Proteome changes when human iPSCs are converted into NGN2-induced neurons (rows 1–209 of 4807)

Human induced pluripotent stem cells were turned into neurons by forced expression of NGN2, a proneural transcription factor, and the neurons were compared 18 days later with the undifferentiated stem cells. The neurons were cultured on mouse glia in medium containing BDNF and NT3, so the comparison spans both the change in cell identity and different culture conditions.

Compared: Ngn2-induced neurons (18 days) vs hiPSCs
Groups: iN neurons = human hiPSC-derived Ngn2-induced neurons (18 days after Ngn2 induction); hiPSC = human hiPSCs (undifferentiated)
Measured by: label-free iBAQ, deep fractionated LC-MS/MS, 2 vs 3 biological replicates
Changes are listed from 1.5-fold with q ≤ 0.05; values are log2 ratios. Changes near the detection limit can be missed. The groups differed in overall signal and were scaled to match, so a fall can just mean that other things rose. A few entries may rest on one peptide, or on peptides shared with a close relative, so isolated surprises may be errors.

Of 8163 proteins tested, 2419 were higher and 2388 lower in “iN neurons” than in “hiPSC”.

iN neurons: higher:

| gene | log2 ratio | same direction in |
| --- | --- | --- |
| MAPT | +9.9 | 2/2 |
| GAP43 | +8.9 | 2/2 |
| SPOCK2 | +8.9 | 2/2 |
| INA | +8.7 | 2/2 |
| CEND1 | +8.5 | 2/2 |
| STX1A | +8.3 | 2/2 |
| SFXN3 | +8.2 | 2/2 |
| PPP1R1C | +8.1 | 2/2 |
| SYNGR3 | +8.1 | 2/2 |
| DCX | +8.0 | 2/2 |
| NEFL | +8.0 | 2/2 |
| PRPH | +7.8 | 2/2 |
| P2RX3 | +7.8 | 2/2 |
| ADAP1 | +7.7 | 2/2 |
| CROT | +7.5 | 2/2 |
| EDIL3 | +7.5 | 2/2 |
| SDK1 | +7.2 | 2/2 |
| GNG2 | +7.2 | 2/2 |
| NEGR1 | +7.1 | 2/2 |
| NEUROG2 | +7.1 | 2/2 |
| LSAMP | +7.0 | 2/2 |
| CADPS | +7.0 | 2/2 |
| PRKG1 | +7.0 | 2/2 |
| HPCAL1 | +6.9 | 2/2 |
| NIPSNAP3A | +6.9 | 2/2 |
| MAP6 | +6.9 | 2/2 |
| REEP1 | +6.8 | 2/2 |
| GNAZ | +6.8 | 2/2 |
| HID1 | +6.8 | 2/2 |
| KIAA0513 | +6.8 | 2/2 |
| ALDH1A1 | +6.8 | 2/2 |
| PLPPR4 | +6.7 | 2/2 |
| NCAM2 | +6.7 | 2/2 |
| DCLK2 | +6.7 | 2/2 |
| NEFM | +6.7 | 2/2 |
| GLS2 | +6.6 | 2/2 |
| H1-0 | +6.6 | 2/2 |
| MAPRE3 | +6.6 | 2/2 |
| ENDOD1 | +6.6 | 2/2 |
| ATCAY | +6.6 | 2/2 |
| GSTM3 | +6.5 | 2/2 |
| DPYSL5 | +6.5 | 2/2 |
| SEMA3C | +6.5 | 2/2 |
| GALNT16 | +6.5 | 2/2 |
| EBF3 | +6.5 | 2/2 |
| NCAM1 | +6.4 | 2/2 |
| CNTN1 | +6.4 | 2/2 |
| RAB5A | +6.4 | 2/2 |
| SCN3B | +6.4 | 2/2 |
| C3 | +6.4 | 2/2 |
| HSPA12A | +6.4 | 2/2 |
| ARRB1 | +6.4 | 2/2 |
| APCS | +6.3 | 2/2 |
| RHOB | +6.3 | 2/2 |
| SLC1A4 | +6.3 | 2/2 |
| TSC22D3 | +6.2 | 2/2 |
| DNAJC6 | +6.2 | 2/2 |
| ADARB1 | +6.2 | 2/2 |
| NFASC | +6.2 | 2/2 |

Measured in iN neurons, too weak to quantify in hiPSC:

| gene | replicates detected |
| --- | --- |
| ELAVL3 | 2/2 |
| NECAB2 | 2/2 |
| LRFN1 | 2/2 |
| SCD5 | 2/2 |
| PRRT2 | 2/2 |
| CLSTN3 | 2/2 |
| GFRA2 | 2/2 |
| DLL3 | 2/2 |
| ADAM11 | 2/2 |
| GABRG2 | 2/2 |
| TSPAN7 | 2/2 |
| PODXL2 | 2/2 |
| CCDC92 | 2/2 |
| TH | 2/2 |
| CRYL1 | 2/2 |
| SCUBE1 | 2/2 |
| CRP | 2/2 |
| BACE1 | 2/2 |
| CACNB3 | 2/2 |
| SVOP | 2/2 |
| SV2C | 2/2 |
| XKR4 | 2/2 |
| TSPYL2 | 2/2 |
| SLC43A2 | 2/2 |
| PHF24 | 2/2 |
| PHACTR3 | 2/2 |
| ADAM23 | 2/2 |
| ACSBG1 | 2/2 |
| MAPK10 | 2/2 |
| SYT17 | 2/2 |
| FMC1 | 2/2 |
| RCAN1 | 2/2 |
| BBS2 | 2/2 |
| ARL10 | 2/2 |
| BMPR2 | 2/2 |
| ME3 | 2/2 |
| TNR | 2/2 |
| SLC22A17 | 2/2 |
| SYT2 | 2/2 |
| CSPG5 | 2/2 |
| LRRC4B | 2/2 |
| ARSB | 2/2 |
| FKBP1B | 2/2 |
| RHOC | 2/2 |
| CCDC184 | 2/2 |
| TMEM63C | 2/2 |
| SCAMP4 | 2/2 |
| KCNN3 | 2/2 |
| CST3 | 2/2 |
| IDS | 2/2 |
| SCN7A | 2/2 |
| LCOR | 2/2 |
| NKAIN1 | 2/2 |
| PLCXD3 | 2/2 |
| SLC35F6 | 2/2 |
| GUCY1A2 | 2/2 |
| CDKN2D | 2/2 |
| PCP4 | 2/2 |
| ACAP3 | 2/2 |

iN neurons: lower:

| gene name | log2 ratio | same direction in |
| --- | --- | --- |
| ENPP1 | -8.3 | 2/2 |
| RAB25 | -7.9 | 2/2 |
| ETV4 | -7.7 | 2/2 |
| SAP30 | -7.6 | 2/2 |
| DDX52 | -7.6 | 2/2 |
| POLR2L | -7.3 | 2/2 |
| AP1M2 | -7.2 | 2/2 |
| ZNF217 | -7.0 | 2/2 |
| CTSV | -7.0 | 2/2 |
| LCK | -6.9 | 2/2 |
| EXPH5 | -6.7 | 2/2 |
| CCDC138 | -6.6 | 2/2 |
| BAIAP2L1 | -6.6 | 2/2 |
| DSC2 | -6.5 | 2/2 |
| CERS5 | -6.5 | 2/2 |
| CARNMT1 | -6.4 | 2/2 |
| RBPMS | -6.3 | 2/2 |
| ZIC2 | -6.2 | 2/2 |
| ZNF589 | -6.0 | 2/2 |
| VAMP8 | -6.0 | 2/2 |
| ARHGAP8 | -6.0 | 2/2 |
| TRIM56 | -5.9 | 2/2 |
| OCLN | -5.9 | 2/2 |
| RBIS | -5.9 | 2/2 |
| SLC7A8 | -5.9 | 2/2 |
| SPN | -5.9 | 2/2 |
| CDH3 | -5.8 | 2/2 |
| MID1IP1 | -5.8 | 2/2 |
| ZGRF1 | -5.8 | 2/2 |
| JPH1 | -5.8 | 2/2 |
| ITGA4 | -5.8 | 2/2 |
| RNF138 | -5.8 | 2/2 |
| PRC1 | -5.8 | 2/2 |
| ZCCHC8 | -5.8 | 2/2 |
| ZSCAN10 | -5.8 | 2/2 |
| RPL22L1 | -5.7 | 2/2 |
| ECT2 | -5.7 | 2/2 |
| HAUS7 | -5.7 | 2/2 |
| SLC27A2 | -5.7 | 2/2 |
| L1RE1 | -5.7 | 2/2 |
| CEP85L | -5.7 | 2/2 |
| LAD1 | -5.6 | 2/2 |
| DSG2 | -5.6 | 2/2 |
| FBP1 | -5.6 | 2/2 |
| SLC7A3 | -5.5 | 2/2 |
| RECQL5 | -5.5 | 2/2 |
| STX3 | -5.5 | 2/2 |
| CUZD1 | -5.5 | 2/2 |
| CDCA2 | -5.5 | 2/2 |
| CHRAC1 | -5.4 | 2/2 |
| ARHGEF25 | -5.4 | 2/2 |
| SLC38A5 | -5.4 | 2/2 |
| FANCB | -5.4 | 2/2 |
| TACC3 | -5.4 | 2/2 |
| RAB11FIP4 | -5.4 | 2/2 |
| RIPOR2 | -5.4 | 2/2 |
| CDH1 | -5.4 | 2/2 |
| TMEM102 | -5.3 | 2/2 |

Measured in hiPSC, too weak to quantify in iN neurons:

| gene name | replicates detected |
| --- | --- |
| DNAH8 | 3/3 |
| PDP2 | 3/3 |
| TYRO3 | 3/3 |
| TIPIN | 3/3 |
| ETV6 | 3/3 |
| GJC1 | 3/3 |
| ADM | 3/3 |
| RSL24D1 | 3/3 |
| CNMD | 3/3 |
| NUS1 | 3/3 |
| HELB | 3/3 |
| CRYBG1 | 3/3 |
| RFXANK | 3/3 |
| TMT1B | 3/3 |
| PPP1R13L | 3/3 |
| PRKRIP1 | 3/3 |
| TTLL4 | 3/3 |
| CYBA | 3/3 |
| SLC35A2 | 3/3 |
| SLC16A9 | 3/3 |
| RAD51AP1 | 3/3 |
| DNAJC1 | 3/3 |
| NDUFAF8 | 3/3 |
| DDX11 | 3/3 |
| PKMYT1 | 3/3 |
| NET1 | 3/3 |
| SOX13 | 3/3 |
| FAAH2 | 3/3 |
| CENPS | 3/3 |
| PLXDC2 | 3/3 |
| GALNT3 | 3/3 |
| PTPN6 | 3/3 |
| JADE2 | 3/3 |

Proteins higher in the neurons are overwhelmingly neuronal, including tau (MAPT), GAP43, alpha-internexin, doublecortin, neurofilament light chain, syntaxin-1A and synaptogyrin-3, and NGN2 itself is strongly elevated because it is expressed from a transgene. Proteins lower in the neurons include ZIC2 and ETV4, which are associated with the pluripotent state, and epithelial proteins such as RAB25 and desmocollin-2. Since the neurons were grown with mouse glia and searched against human sequences, conserved glial proteins may contribute to the neuronal side. The replicates on both sides are separate batches from a single iPSC line, not samples from different individuals.